aldo-2, Fructose-bisphosphate aldolase 2, Caenorhabditis elegans

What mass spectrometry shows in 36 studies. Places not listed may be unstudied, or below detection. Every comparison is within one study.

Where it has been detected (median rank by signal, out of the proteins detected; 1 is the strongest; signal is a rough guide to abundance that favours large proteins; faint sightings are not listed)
* dauer larva — rank 10 of 3100 (1 study)
* larva — rank 17 of 3300 (1 study)
* embryo — rank 28 of 1900 (1 study)
* whole worm — rank 26 of 1400 (1 study)
* whole animal — rank 61 of 4300 (5 studies, 33 to 320)
* whole organism — rank 59 of 3800 (7 studies, 11 to 130)
* whole body (Caenorhabditis elegans with Salmonella enterica) — rank 17 of 320 (1 study)
* whole body — rank 81 of 4700 (11 studies, middle half 39 to 130)
* L4 larva — rank 98 of 3800 (2 studies, 87 to 110)
* gonad — rank 94 of 2500 (1 study)
* intestine — rank 110 of 2100 (1 study)
* young adult — rank 160 of 3000 (4 studies, 76 to 260)
* adult worm — rank 130 of 2100 (1 study)
* germline — rank 86 of 720 (1 study)

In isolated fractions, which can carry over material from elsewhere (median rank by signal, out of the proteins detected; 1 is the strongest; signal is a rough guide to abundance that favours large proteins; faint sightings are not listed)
* whole-animal lysate, soluble fraction — rank 8 of 4000 (1 study)
* whole-animal lysate, insoluble fraction — rank 37 of 2700 (1 study)
* whole animal, insoluble fraction — rank 46 of 3900 (1 study)
* larva, soluble fraction — rank 26 of 790 (1 study)
* whole animal, polysomes — rank 150 of 2900 (1 study)
* L4 larva, mitochondria — rank 350 of 5900 (1 study)

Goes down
* adult day 10 vs adult day 5 — single whole adult Caenorhabditis elegans worms — 1.7× (n=10)
* day 6 vs day 0, wild type — insoluble protein aggregates from Caenorhabditis elegans — 1.9× (n=3)
* rpn-6 RNAi vs empty vector RNAi — whole day 5 adult Caenorhabditis elegans worms — 1.5× (n=3)
* 200 µg/mL silica nanoparticles vs water mock control — whole 4-day-old adult Caenorhabditis elegans EG1285 unc-47p::GFP GABAergic reporter worms — 1.6× (n=6)